== Portal vein versus cardiac blood plasma metabolites in high-fat-fed 129S6 mice ==

Male 129S6 mice from a second vendor were fed a 60% fat diet for 12 weeks, and plasma was collected from the portal vein and by cardiac puncture. Samples were profiled by HILIC LC-MS in positive mode. Like 129S1 mice, this strain resists diet-induced metabolic syndrome. Portal blood carries what the gut and its microbes release before it reaches the liver, so the comparison separates gut-derived inputs from systemic levels.

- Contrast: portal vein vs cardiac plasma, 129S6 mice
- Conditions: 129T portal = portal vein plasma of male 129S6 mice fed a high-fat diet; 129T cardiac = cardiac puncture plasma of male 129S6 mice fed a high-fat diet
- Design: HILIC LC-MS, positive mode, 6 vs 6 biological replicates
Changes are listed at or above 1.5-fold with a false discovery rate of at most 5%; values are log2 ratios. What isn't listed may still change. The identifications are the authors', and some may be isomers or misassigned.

Of 138 compounds compared, 5 were higher and 16 lower in “129T portal” than in “129T cardiac”.

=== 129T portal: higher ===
- PC P-38:5 or PC O-38:6  +1.8
- Histamine  +1.3
- Glutamic acid  +1.2
- Phosphocholine  +1.1
- N-Acetylgalactosamine  +0.8

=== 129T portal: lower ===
- Methionine sulfoxide  -2.1
- Ala-Ala  -1.5
- Cytosine  -1.5
- Sphinganine  -1.3
- Glutamine  -1.2
- Thiamine  -1.2
- N-Acetylarginine  -1.2
- 7-Methylguanine  -1.1
- Kynurenic acid  -1.0
- 5-Methylcytidine  -0.8
- Deoxycytidine  -0.8
- Dimethylglycine  -0.7
- Putrescine  -0.7
- N6,N6-Dimethyllysine  -0.7
- PC P-38:6 or PC O-38:7  -0.6
- Pipecolic acid  -0.6

Portal plasma has more glutamic acid and less glutamine, consistent with glutamine use by intestinal cells. Histamine and phosphocholine are also higher on the portal side. Methionine sulfoxide is markedly lower in portal plasma, and it can also form by oxidation during sample handling.